GCG (Pro-glucagon) in Homo sapiens

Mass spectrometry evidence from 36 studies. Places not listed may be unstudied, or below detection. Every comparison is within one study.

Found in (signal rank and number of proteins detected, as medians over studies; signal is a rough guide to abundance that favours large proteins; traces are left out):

• pancreatic islets [rank 2 of 3600 (3 studies, 1 to 8)]
• pancreatic β-like cell spheroids [rank 2 of 2400 (1 study)]
• stem cell-derived islets [rank 5 of 4700 (1 study)]
• ileal organoid cells [rank 2 of 22 (1 study)]
• K cells [rank 9 of 23 (1 study)]
• duodenal organoid cells [rank 16 of 23 (1 study)]
• pancreatic tumor [rank 300 of 5100 (4 studies, 81 to 1400)]
• pancreatic duct-like organoids [rank 430 of 4200 (1 study)]
• ileal surface epithelium [rank 380 of 1100 (1 study)]
• ileum [rank 780 of 3500 (1 study)]
• transplanted colon organoids [rank 1300 of 6700 (1 study)]
• pancreas [rank 940 of 3600 (6 studies, 51 to 2000)]
• pancreatic tumor epithelium [rank 1000 of 3200 (1 study)]
• colon mucosa [rank 1100 of 3300 (3 studies, 870 to 1100)]
• exocrine pancreas [rank 1700 of 6700 (1 study)]
• terminal ileum [rank 790 of 1500 (1 study)]
• colon [rank 1900 of 4400 (5 studies, 740 to 2800)]
• colorectal tumor [rank 2900 of 10000 (1 study)]
• pancreatic stroma [rank 2200 of 5300 (1 study)]
• pancreatic stellate cells [rank 2000 of 4200 (1 study)]
• exocrine pancreas parenchyma [rank 1600 of 2500 (1 study)]
• low-grade serous ovarian cancer cells [rank 1900 of 3400 (1 study)]
• colon organoids [rank 3000 of 7500 (1 study)]
• pancreatic neuroendocrine neoplasm [rank 3800 of 7000 (1 study)]

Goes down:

• colon tissue from colorectal cancer patients | colorectal cancer tumor vs adjacent normal tissue | 10x (n=45)
• colorectal adenocarcinoma tissue of colorectal cancer patients vs colonic mucosa of colorectal cancer patients | colorectal adenocarcinoma vs matched benign colonic mucosa | 4.4x (n=15)
• microdissected parenchymal regions of pancreas from pancreatic ductal adenocarcinoma patients | neoplastic parenchyma vs histologically healthy acinar parenchyma | 5.7x (n=9)
• intestinal biopsies (ileum or colon) from newly diagnosed, treatment-naive patients and healthy controls | Crohn's disease vs healthy control | 1.8x (n=67)
• formalin-fixed paraffin-embedded pancreas tissue from people | pancreatoblastoma vs normal | 17x (n=9)

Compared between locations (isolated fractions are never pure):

• FACS-sorted cells from human ileal organoids with a Venus reporter in the proglucagon gene | Venus-positive (proglucagon-expressing) cells vs Venus-negative cells | quantified only in Venus positive (n=3)
• Homo sapiens | islets vs exocrine tissue, non-pregnant | 83x higher (n=6)